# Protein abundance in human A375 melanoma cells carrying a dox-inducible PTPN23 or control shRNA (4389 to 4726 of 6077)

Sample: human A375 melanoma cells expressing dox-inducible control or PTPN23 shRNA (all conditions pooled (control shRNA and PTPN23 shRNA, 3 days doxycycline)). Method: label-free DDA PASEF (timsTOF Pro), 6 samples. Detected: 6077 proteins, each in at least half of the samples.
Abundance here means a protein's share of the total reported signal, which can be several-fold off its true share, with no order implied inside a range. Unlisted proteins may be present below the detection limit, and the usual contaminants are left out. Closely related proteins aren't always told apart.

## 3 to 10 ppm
  ABCD1 (ATP-binding cassette sub-family D member 1) [P33897]
  ACOX3 (Peroxisomal acyl-coenzyme A oxidase 3) [O15254]
  ACP6 (Lysophosphatidic acid phosphatase type 6) [Q9NPH0]
  ACSF2 (Medium-chain acyl-CoA ligase ACSF2, mitochondrial) [Q96CM8]
  ACTR1B (Beta-centractin) [P42025]
  ACTR6 (Actin-related protein 6) [Q9GZN1]
  ADCY9 (Adenylate cyclase type 9) [O60503]
  ADGRG1 (Adhesion G-protein coupled receptor G1) [Q9Y653]
  AGRN (Agrin) [O00468]
  AGTRAP (Type-1 angiotensin II receptor-associated protein) [Q6RW13]
  AHR (Aryl hydrocarbon receptor) [P35869]
  AIDA (Axin interactor, dorsalization-associated protein) [Q96BJ3]
  ALDH1A2 (Retinal dehydrogenase 2) [O94788]
  ALKBH8 (tRNA (carboxymethyluridine(34)-5-O)-methyltransferase ALKBH8) [Q96BT7]
  ALPP (Alkaline phosphatase, placental type) [P05187]
  AMDHD2 (N-acetylglucosamine-6-phosphate deacetylase) [Q9Y303]
  ANKRD13A (Ankyrin repeat domain-containing protein 13A) [Q8IZ07]
  ANKS1A (Ankyrin repeat and SAM domain-containing protein 1A) [Q92625]
  APOBEC3C (DNA dC->dU-editing enzyme APOBEC-3C) [Q9NRW3]
  APOBEC3D (DNA dC->dU-editing enzyme APOBEC-3D) [Q96AK3]
  APPL2 (DCC-interacting protein 13-beta) [Q8NEU8]
  ARFGAP3 (ADP-ribosylation factor GTPase-activating protein 3) [Q9NP61]
  ARHGDIB (Rho GDP-dissociation inhibitor 2) [P52566]
  ARHGEF10 (Rho guanine nucleotide exchange factor 10) [O15013]
  ARK2N (Protein ARK2N) [Q96B23]
  ARMC10 (Armadillo repeat-containing protein 10) [Q8N2F6]
  ASAH1 (Acid ceramidase) [Q13510]
  ASPSCR1 (Tether containing UBX domain for GLUT4) [Q9BZE9]
  ATG2A (Autophagy-related protein 2 homolog A) [Q2TAZ0]
  ATRN (Attractin) [O75882]
  B3GALT6 (Beta-1,3-galactosyltransferase 6) [Q96L58]
  B3GLCT (Beta-1,3-glucosyltransferase) [Q6Y288]
  B4GAT1 (Beta-1,4-glucuronyltransferase 1) [O43505]
  BAD (Bcl2-associated agonist of cell death) [Q92934]
  BAG5 (BAG family molecular chaperone regulator 5) [Q9UL15]
  BIN3 (Bridging integrator 3) [Q9NQY0]
  BRAP (BRCA1-associated protein) [Q7Z569]
  BRD3 (Bromodomain-containing protein 3) [Q15059]
  C19orf12 (Protein C19orf12) [Q9NSK7]
  C19orf25 (UPF0449 protein C19orf25) [Q9UFG5]
  C1orf50 (Uncharacterized protein C1orf50) [Q9BV19]
  C6orf120 (UPF0669 protein C6orf120) [Q7Z4R8]
  C9orf72 (Guanine nucleotide exchange factor C9orf72) [Q96LT7]
  CAMK2G (Calcium/calmodulin-dependent protein kinase type II subunit gamma) [Q13555]
  CAPN5 (Calpain-5) [O15484]
  CASP4 (Caspase-4) [P49662]
  CBLL1 (E3 ubiquitin-protein ligase Hakai) [Q75N03]
  CBS (Cystathionine beta-synthase) [P35520]
  CCDC59 (Thyroid transcription factor 1-associated protein 26) [Q9P031]
  CCDC88A (Girdin) [Q3V6T2]
  CCDC9 (Coiled-coil domain-containing protein 9) [Q9Y3X0]
  CDCA7L (Cell division cycle-associated 7-like protein) [Q96GN5]
  CDH13 (Cadherin-13) [P55290]
  CDKN2C (Cyclin-dependent kinase 4 inhibitor C) [P42773]
  CENPS (Centromere protein S) [Q8N2Z9]
  CHCHD6 (MICOS complex subunit MIC25) [Q9BRQ6]
  CHD2 (Chromodomain-helicase-DNA-binding protein 2) [O14647]
  CLASRP (CLK4-associating serine/arginine rich protein) [Q8N2M8]
  CNTNAP1 (Contactin-associated protein 1) [P78357]
  COQ8B (Atypical kinase COQ8B, mitochondrial) [Q96D53]
  CORO2A (Coronin-2A) [Q92828]
  CRAT (Carnitine O-acetyltransferase) [P43155]
  CRIPT (Cysteine-rich PDZ-binding protein) [Q9P021]
  CTSF (Cathepsin F) [Q9UBX1]
  CYP20A1 (Cytochrome P450 20A1) [Q6UW02]
  DAGLB (Diacylglycerol lipase-beta) [Q8NCG7]
  DCAF16 (DDB1- and CUL4-associated factor 16) [Q9NXF7]
  DCAF8 (DDB1- and CUL4-associated factor 8) [Q5TAQ9]
  DCTN5 (Dynactin subunit 5) [Q9BTE1]
  DCTN6 (Dynactin subunit 6) [O00399]
  DDAH2 (Putative hydrolase DDAH2) [O95865]
  DDRGK1 (DDRGK domain-containing protein 1) [Q96HY6]
  DDX19B (ATP-dependent RNA helicase DDX19B) [Q9UMR2]
  DEGS1 (Sphingolipid delta(4)-desaturase DES1) [O15121]
  DERL2 (Derlin-2) [Q9GZP9]
  DESI1 (Desumoylating isopeptidase 1) [Q6ICB0]
  DGUOK (Deoxyguanosine kinase, mitochondrial) [Q16854]
  DHRS1 (Dehydrogenase/reductase SDR family member 1) [Q96LJ7]
  DHRS4 (Dehydrogenase/reductase SDR family member 4) [Q9BTZ2]
  DHX32 (Putative pre-mRNA-splicing factor ATP-dependent RNA helicase DHX32) [Q7L7V1]
  DLGAP4 (Disks large-associated protein 4) [Q9Y2H0]
  DMAP1 (DNA methyltransferase 1-associated protein 1) [Q9NPF5]
  DNAJB12 (DnaJ homolog subfamily B member 12) [Q9NXW2]
  DPH2 (2-(3-amino-3-carboxypropyl)histidine synthase subunit 2) [Q9BQC3]
  DUSP11 (RNA/RNP complex-1-interacting phosphatase) [O75319]
  DYNC2I2 (Cytoplasmic dynein 2 intermediate chain 2) [Q96EX3]
  EAF1 (ELL-associated factor 1) [Q96JC9]
  ELMOD2 (ELMO domain-containing protein 2) [Q8IZ81]
  EMC4 (ER membrane protein complex subunit 4) [Q5J8M3]
  ENG (Endoglin) [P17813]
  ENGASE (Cytosolic endo-beta-N-acetylglucosaminidase) [Q8NFI3]
  EOGT (EGF domain-specific O-linked N-acetylglucosamine transferase) [Q5NDL2]
  EPHA3 (Ephrin type-A receptor 3) [P29320]
  EXOC6 (Exocyst complex component 6) [Q8TAG9]
  FAM118B (Protein FAM118B) [Q9BPY3]
  FEM1B (Protein fem-1 homolog B) [Q9UK73]
  FITM2 (Acyl-coenzyme A diphosphatase FITM2) [Q8N6M3]
  FLVCR1 (Choline/ethanolamine transporter FLVCR1) [Q9Y5Y0]
  FSAF1 (40S small subunit processome assembly factor 1) [Q8NDD1]
  FUCA2 (Plasma alpha-L-fucosidase) [Q9BTY2]
  FXN (Frataxin, mitochondrial) [Q16595]
  GABPB1 (GA-binding protein subunit beta-1) [Q06547]
  GADD45GIP1 (Large ribosomal subunit protein mL64) [Q8TAE8]
  GATC (Glutamyl-tRNA(Gln) amidotransferase subunit C, mitochondrial) [O43716]
  GCC2 (GRIP and coiled-coil domain-containing protein 2) [Q8IWJ2]
  GDAP2 (Ganglioside-induced differentiation-associated protein 2) [Q9NXN4]
  GDPGP1 (GDP-D-glucose phosphorylase 1) [Q6ZNW5]
  GEMIN7 (Gem-associated protein 7) [Q9H840]
  GFER (FAD-linked sulfhydryl oxidase ALR) [P55789]
  GIT2 (ARF GTPase-activating protein GIT2) [Q14161]
  GLA (Alpha-galactosidase A) [P06280]
  GLUL (Glutamine synthetase) [P15104]
  GOLGA5 (Golgin subfamily A member 5) [Q8TBA6]
  GON7 (EKC/KEOPS complex subunit GON7) [Q9BXV9]
  GORASP2 (Golgi reassembly-stacking protein 2) [Q9H8Y8]
  GOSR2 (Golgi SNAP receptor complex member 2) [O14653]
  GPALPP1 (GPALPP motifs-containing protein 1) [Q8IXQ4]
  GPN3 (GPN-loop GTPase 3) [Q9UHW5]
  GSDME (Gasdermin-E) [O60443]
  GSTT1 (Glutathione S-transferase theta-1) [P30711]
  GTF2H3 (General transcription factor IIH subunit 3) [Q13889]
  GTF2H4 (General transcription factor IIH subunit 4) [Q92759]
  GTPBP3 (5-taurinomethyluridine-[tRNA] synthase subunit GTPB3, mitochondrial) [Q969Y2]
  GUF1 (Translation factor GUF1, mitochondrial) [Q8N442]
  GUK1 (Guanylate kinase) [Q16774]
  HDDC2 (5'-deoxynucleotidase HDDC2) [Q7Z4H3]
  HECTD3 (E3 ubiquitin-protein ligase HECTD3) [Q5T447]
  HSPA2 (Heat shock-related 70 kDa protein 2) [P54652]
  IAH1 (Isoamyl acetate-hydrolyzing esterase 1 homolog) [Q2TAA2]
  ICAM1 (Intercellular adhesion molecule 1) [P05362]
  IFT74 (Intraflagellar transport protein 74 homolog) [Q96LB3]
  IL22 (Interleukin-22) [Q9GZX6]
  INO80D (INO80 complex subunit D) [Q53TQ3]
  INTS2 (Integrator complex subunit 2) [Q9H0H0]
  IRF3 (Interferon regulatory factor 3) [Q14653]
  ISOC2 (Isochorismatase domain-containing protein 2) [Q96AB3]
  ITGA4 (Integrin alpha-4) [P13612]
  ITGB3 (Integrin beta-3) [P05106]
  ITGB5 (Integrin beta-5) [P18084]
  JAM3 (Junctional adhesion molecule C) [Q9BX67]
  JTB (Protein JTB) [O76095]
  KATNAL1 (Katanin p60 ATPase-containing subunit A-like 1) [Q9BW62]
  KBTBD2 (Kelch repeat and BTB domain-containing protein 2) [Q8IY47]
  KCTD10 (BTB/POZ domain-containing adapter for CUL3-mediated RhoA degradation protein 3) [Q9H3F6]
  KIAA2013 (Uncharacterized protein KIAA2013) [Q8IYS2]
  KTI12 (Protein KTI12 homolog) [Q96EK9]
  LGALSL (Galectin-related protein) [Q3ZCW2]
  LRCH1 (Leucine-rich repeat and calponin homology domain-containing protein 1) [Q9Y2L9]
  MAFG (Transcription factor MafG) [O15525]
  MAGEA6 (Melanoma-associated antigen 6) [P43360]
  MAP2K4 (Dual specificity mitogen-activated protein kinase kinase 4) [P45985]
  MAP4K3 (Mitogen-activated protein kinase kinase kinase kinase 3) [Q8IVH8]
  MAP4K5 (Mitogen-activated protein kinase kinase kinase kinase 5) [Q9Y4K4]
  MAZ (Myc-associated zinc finger protein) [P56270]
  MEA1 (Male-enhanced antigen 1) [Q16626]
  MED30 (Mediator of RNA polymerase II transcription subunit 30) [Q96HR3]
  MGAT2 (Alpha-1,6-mannosyl-glycoprotein 2-beta-N-acetylglucosaminyltransferase) [Q10469]
  MICAL1 ([F-actin]-monooxygenase MICAL1) [Q8TDZ2]
  MICAL3 ([F-actin]-monooxygenase MICAL3) [Q7RTP6]
  MICU2 (Calcium uptake protein 2, mitochondrial) [Q8IYU8]
  MIEF1 (Mitochondrial dynamics protein MIEF1) [Q9NQG6]
  MLLT1 (Protein ENL) [Q03111]
  MMADHC (Cobalamin trafficking protein CblD) [Q9H3L0]
  MPV17L2 (Mpv17-like protein 2) [Q567V2]
  MPZL1 (Myelin protein zero-like protein 1) [O95297]
  MRPL27 (Large ribosomal subunit protein bL27m) [Q9P0M9]
  MRPL32 (Large ribosomal subunit protein bL32m) [Q9BYC8]
  MRPL34 (Large ribosomal subunit protein bL34m) [Q9BQ48]
  MRPL55 (Large ribosomal subunit protein mL55) [Q7Z7F7]
  MRPS10 (Small ribosomal subunit protein uS10m) [P82664]
  MRPS33 (Small ribosomal subunit protein mS33) [Q9Y291]
  MT-ND5 (NADH-ubiquinone oxidoreductase chain 5) [P03915]
  MTERF3 (Transcription termination factor 3, mitochondrial) [Q96E29]
  MTRR (Methionine synthase reductase) [Q9UBK8]
  MTX3 (Metaxin-3) [Q5HYI7]
  MYEF2 (Myelin expression factor 2) [Q9P2K5]
  MYO1D (Unconventional myosin-Id) [O94832]
  MZT2B (Mitotic-spindle organizing protein 2B) [Q6NZ67]
  NAGPA (N-acetylglucosamine-1-phosphodiester alpha-N-acetylglucosaminidase) [Q9UK23]
  NCAPH2 (Condensin-2 complex subunit H2) [Q6IBW4]
  NCOR2 (Nuclear receptor corepressor 2) [Q9Y618]
  NDUFA7 (NADH dehydrogenase [ubiquinone] 1 alpha subcomplex subunit 7) [O95182]
  NDUFB8 (NADH dehydrogenase [ubiquinone] 1 beta subcomplex subunit 8, mitochondrial) [O95169]
  NEK9 (Serine/threonine-protein kinase Nek9) [Q8TD19]
  NEPRO (Nucleolus and neural progenitor protein) [Q6NW34]
  NEU3 (Sialidase-3) [Q9UQ49]
  NFKBIB (NF-kappa-B inhibitor beta) [Q15653]
  NFYC (Nuclear transcription factor Y subunit gamma) [Q13952]
  NKAP (NF-kappa-B-activating protein) [Q8N5F7]
  NOL3 (Nucleolar protein 3) [O60936]
  NR2C2AP (Nuclear receptor 2C2-associated protein) [Q86WQ0]
  NRF1 (Nuclear respiratory factor 1) [Q16656]
  NRM (Nurim) [Q8IXM6]
  NUCKS1 (Nuclear ubiquitous casein and cyclin-dependent kinase substrate 1) [Q9H1E3]
  NUDT12 (NAD-capped RNA hydrolase NUDT12) [Q9BQG2]
  NUDT3 (Diphosphoinositol polyphosphate phosphohydrolase 1) [O95989]
  NUDT9 (ADP-ribose pyrophosphatase, mitochondrial) [Q9BW91]
  NXT2 (NTF2-related export protein 2) [Q9NPJ8]
  ORC1 (Origin recognition complex subunit 1) [Q13415]
  OSBP2 (Oxysterol-binding protein 2) [Q969R2]
  P3H3 (Prolyl 3-hydroxylase 3) [Q8IVL6]
  PAIP2 (Polyadenylate-binding protein-interacting protein 2) [Q9BPZ3]
  PARP9 (Protein mono-ADP-ribosyltransferase PARP9) [Q8IXQ6]
  PARVB (Beta-parvin) [Q9HBI1]
  PCDHGC3 (Protocadherin gamma-C3) [Q9UN70]
  PDZD11 (PDZ domain-containing protein 11) [Q5EBL8]
  PHF19 (PHD finger protein 19) [Q5T6S3]
  PIP4K2B (Phosphatidylinositol 5-phosphate 4-kinase type-2 beta) [P78356]
  PIP4P1 (Type 1 phosphatidylinositol 4,5-bisphosphate 4-phosphatase) [Q86T03]
  PLCB4 (1-phosphatidylinositol 4,5-bisphosphate phosphodiesterase beta-4) [Q15147]
  PLCD3 (1-phosphatidylinositol 4,5-bisphosphate phosphodiesterase delta-3) [Q8N3E9]
  PLEKHG4 (Puratrophin-1) [Q58EX7]
  PLPP3 (Phospholipid phosphatase 3) [O14495]
  PNPLA2 (Patatin-like phospholipase domain-containing protein 2) [Q96AD5]
  PODXL (Podocalyxin) [O00592]
  POLB (DNA polymerase beta) [P06746]
  POLD4 (DNA polymerase delta subunit 4) [Q9HCU8]
  POLR1F (DNA-directed RNA polymerase I subunit RPA43) [Q3B726]
  POLRMT (DNA-directed RNA polymerase, mitochondrial) [O00411]
  POM121C (Nuclear envelope pore membrane protein POM 121C) [A8CG34]
  POP7 (Ribonuclease P protein subunit p20) [O75817]
  PPIC (Peptidyl-prolyl cis-trans isomerase C) [P45877]
  PPIG (Peptidyl-prolyl cis-trans isomerase G) [Q13427]
  PPP1R11 (E3 ubiquitin-protein ligase PPP1R11) [O60927]
  PPP1R12C (Protein phosphatase 1 regulatory subunit 12C) [Q9BZL4]
  PPP4R3B (Serine/threonine-protein phosphatase 4 regulatory subunit 3B) [Q5MIZ7]
  PRKAR2B (cAMP-dependent protein kinase type II-beta regulatory subunit) [P31323]
  PRMT7 (Protein arginine N-methyltransferase 7) [Q9NVM4]
  PRPF38B (Pre-mRNA-splicing factor 38B) [Q5VTL8]
  PRPSAP1 (Phosphoribosyl pyrophosphate synthase-associated protein 1) [Q14558]
  PSMG3 (Proteasome assembly chaperone 3) [Q9BT73]
  PTAR1 (Protein prenyltransferase alpha subunit repeat-containing protein 1) [Q7Z6K3]
  PTBP2 (Polypyrimidine tract-binding protein 2) [Q9UKA9]
  PTGR2 (Prostaglandin reductase 2) [Q8N8N7]
  PTP4A2 (Protein tyrosine phosphatase type IVA 2) [Q12974]
  PTPRS (Receptor-type tyrosine-protein phosphatase S) [Q13332]
  RAB23 (Ras-related protein Rab-23) [Q9ULC3]
  RABL3 (Rab-like protein 3) [Q5HYI8]
  RAD51 (DNA repair protein RAD51 homolog 1) [Q06609]
  RAD51C (DNA repair protein RAD51 homolog 3) [O43502]
  RAP2B (Ras-related protein Rap-2b) [P61225]
  RASA3 (Ras GTPase-activating protein 3) [Q14644]
  RBM5 (RNA-binding protein 5) [P52756]
  RDH13 (Retinol dehydrogenase 13) [Q8NBN7]
  RFK (Riboflavin kinase) [Q969G6]
  RFX1 (MHC class II regulatory factor RFX1) [P22670]
  RFX5 (DNA-binding protein RFX5) [P48382]
  RGS10 (Regulator of G-protein signaling 10) [O43665]
  RHPN2 (Rhophilin-2) [Q8IUC4]
  RING1 (E3 ubiquitin-protein ligase RING1) [Q06587]
  RNF123 (E3 ubiquitin-protein ligase RNF123) [Q5XPI4]
  RNF25 (E3 ubiquitin-protein ligase RNF25) [Q96BH1]
  RNF7 (RING-box protein 2) [Q9UBF6]
  RPP25L (Ribonuclease P protein subunit p25-like protein) [Q8N5L8]
  RPS19BP1 (Active regulator of SIRT1) [Q86WX3]
  RPUSD3 (Mitochondrial mRNA pseudouridine synthase RPUSD3) [Q6P087]
  RSRC2 (Arginine/serine-rich coiled-coil protein 2) [Q7L4I2]
  SCAMP2 (Secretory carrier-associated membrane protein 2) [O15127]
  SELENOF (Selenoprotein F) [O60613]
  SELENOH (Selenoprotein H) [Q8IZQ5]
  SFN (14-3-3 protein sigma) [P31947]
  SH3PXD2B (SH3 and PX domain-containing protein 2B) [A1X283]
  SHPK (Sedoheptulokinase) [Q9UHJ6]
  SIN3B (Paired amphipathic helix protein Sin3b) [O75182]
  SIRT6 (NAD-dependent protein deacylase sirtuin-6) [Q8N6T7]
  SLBP (Histone RNA hairpin-binding protein) [Q14493]
  SLC16A7 (Monocarboxylate transporter 2) [O60669]
  SLC25A12 (Electrogenic aspartate/glutamate antiporter SLC25A12, mitochondrial) [O75746]
  SLC35A2 (UDP-galactose translocator) [P78381]
  SLC44A1 (Choline transporter-like protein 1) [Q8WWI5]
  SLC52A2 (Solute carrier family 52, riboflavin transporter, member 2) [Q9HAB3]
  SMAD3 (Mothers against decapentaplegic homolog 3) [P84022]
  SMAP1 (Stromal membrane-associated protein 1) [Q8IYB5]
  SMG5 (Nonsense-mediated mRNA decay factor SMG5) [Q9UPR3]
  SNAP29 (Synaptosomal-associated protein 29) [O95721]
  SNRNP27 (U4/U6.U5 small nuclear ribonucleoprotein 27 kDa protein) [Q8WVK2]
  SPC25 (Kinetochore protein Spc25) [Q9HBM1]
  SSNA1 (Microtubule nucleation factor SSNA1) [O43805]
  STAT2 (Signal transducer and activator of transcription 2) [P52630]
  STK38L (Serine/threonine-protein kinase 38-like) [Q9Y2H1]
  SULT1A1 (Sulfotransferase 1A1) [P50225]
  SYNJ1 (Synaptojanin-1) [O43426]
  TAF10 (Transcription initiation factor TFIID subunit 10) [Q12962]
  TAF2 (Transcription initiation factor TFIID subunit 2) [Q6P1X5]
  TAF4 (Transcription initiation factor TFIID subunit 4) [O00268]
  TAF6L (TAF6-like RNA polymerase II p300/CBP-associated factor-associated factor 65 kDa subunit 6L) [Q9Y6J9]
  TANGO6 (Transport and Golgi organization protein 6 homolog) [Q9C0B7]
  TARBP1 (tRNA (guanosine(18)-2'-O)-methyltransferase TARBP1) [Q13395]
  TAX1BP1 (Tax1-binding protein 1) [Q86VP1]
  TBC1D24 (TBC1 domain family member 24) [Q9ULP9]
  TERF2 (Telomeric repeat-binding factor 2) [Q15554]
  TFAP4 (Transcription factor AP-4) [Q01664]
  TIMM17A (Mitochondrial import inner membrane translocase subunit Tim17-A) [Q99595]
  TM7SF3 (Transmembrane 7 superfamily member 3) [Q9NS93]
  TMEM181 (Transmembrane protein 181) [Q9P2C4]
  TMEM222 (Transmembrane protein 222) [Q9H0R3]
  TMEM245 (Transmembrane protein 245) [Q9H330]
  TNFRSF21 (Tumor necrosis factor receptor superfamily member 21) [O75509]
  TRAPPC11 (Trafficking protein particle complex subunit 11) [Q7Z392]
  TRIM65 (E3 ubiquitin-protein ligase TRIM65) [Q6PJ69]
  TRIP11 (Thyroid receptor-interacting protein 11) [Q15643]
  TSC2 (Tuberin) [P49815]
  TSEN15 (tRNA-splicing endonuclease subunit Sen15) [Q8WW01]
  TSEN34 (tRNA-splicing endonuclease subunit Sen34) [Q9BSV6]
  TSPAN14 (Tetraspanin-14) [Q8NG11]
  TSPAN4 (Tetraspanin-4) [O14817]
  TSSC4 (U5 small nuclear ribonucleoprotein TSSC4) [Q9Y5U2]
  TTC13 (Tetratricopeptide repeat protein 13) [Q8NBP0]
  TTC5 (Tetratricopeptide repeat protein 5) [Q8N0Z6]
  TTF1 (Transcription termination factor 1) [Q15361]
  TUSC2 (Tumor suppressor candidate 2) [O75896]
  TXNL4A (Thioredoxin-like protein 4A) [P83876]
  UBAC1 (Ubiquitin-associated domain-containing protein 1) [Q9BSL1]
  UBE2B (Ubiquitin-conjugating enzyme E2 B) [P63146]
  UBL7 (Ubiquitin-like protein 7) [Q96S82]
  UGT8 (2-hydroxyacylsphingosine 1-beta-galactosyltransferase) [Q16880]
  UIMC1 (BRCA1-A complex subunit RAP80) [Q96RL1]
  ULK3 (Serine/threonine-protein kinase ULK3) [Q6PHR2]
  UPF3B (Regulator of nonsense transcripts 3B) [Q9BZI7]
  URGCP (Up-regulator of cell proliferation) [Q8TCY9]
  USP16 (Ubiquitin carboxyl-terminal hydrolase 16) [Q9Y5T5]
  VMA12 (Vacuolar ATPase assembly protein VMA12) [Q8N511]
  VPS51 (Vacuolar protein sorting-associated protein 51 homolog) [Q9UID3]
  VPS52 (Vacuolar protein sorting-associated protein 52 homolog) [Q8N1B4]
  WASHC3 (WASH complex subunit 3) [Q9Y3C0]
  WDR45 (WD repeat domain phosphoinositide-interacting protein 4) [Q9Y484]
  WIPI2 (WD repeat domain phosphoinositide-interacting protein 2) [Q9Y4P8]
  XPNPEP3 (Xaa-Pro aminopeptidase 3) [Q9NQH7]
  XYLB (Xylulose kinase) [O75191]
  YBEY (Endoribonuclease YbeY) [P58557]
  YEATS4 (YEATS domain-containing protein 4) [O95619]
  ZC2HC1A (Zinc finger C2HC domain-containing protein 1A) [Q96GY0]
  ZFP36L2 (mRNA decay activator protein ZFP36L2) [P47974]
  ZMIZ1 (Zinc finger MIZ domain-containing protein 1) [Q9ULJ6]
  ZNF24 (Zinc finger protein 24) [P17028]
  ZNF280C (Zinc finger protein 280C) [Q8ND82]
  ZWINT (Outer kinetochore KNL1 complex subunit ZWINT) [O95229]
  ZZEF1 (Zinc finger ZZ-type and EF-hand domain-containing protein 1) [O43149]